== Neurospora crassa isn-1 IMP-specific 5'-nucleotidase 1 ==

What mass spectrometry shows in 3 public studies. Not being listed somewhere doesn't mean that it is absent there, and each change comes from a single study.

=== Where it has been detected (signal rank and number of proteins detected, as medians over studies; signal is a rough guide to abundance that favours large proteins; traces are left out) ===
- mycelium	rank 870 of 3600 (1 study)
- conidia	rank 960 of 3600 (1 study)
- cultured cells	rank 1200 of 3200 (2 studies, 850 to 1600)